Title: Arabidopsis thaliana CYP22 Peptidyl-prolyl cis-trans isomerase CYP22

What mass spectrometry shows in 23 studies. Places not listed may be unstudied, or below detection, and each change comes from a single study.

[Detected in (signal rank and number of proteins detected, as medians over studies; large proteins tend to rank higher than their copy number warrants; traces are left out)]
cultured cells — rank 1400 of 5100 (2 studies, 820 to 2000)
cell suspension culture — rank 1900 of 4800 (1 study)
root — rank 2700 of 7100 (4 studies, 1500 to 3600)
whole plant — rank 2900 of 8500 (2 studies, 2400 to 3500)
seedling — rank 2500 of 5000 (10 studies, middle half 2300 to 3100)
rosette — rank 2700 of 4600 (2 studies, 2500 to 3000)
shoot — rank 3000 of 5300 (2 studies, 2900 to 3100)
leaf — rank 2700 of 4300 (1 study)
seed — rank 3700 of 7800 (1 study)

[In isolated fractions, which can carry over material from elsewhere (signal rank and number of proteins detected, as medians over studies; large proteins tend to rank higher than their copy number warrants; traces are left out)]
cell suspension culture, soluble fraction — rank 820 of 6000 (1 study)

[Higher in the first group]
Arabidopsis thaliana Col-0 plants | carbon starvation vs control with carbon | 1.7× (n=4)
Arabidopsis thaliana plants | carbon starvation vs control with carbon, in atg8 nine-gene mutant | 2.6× (n=4)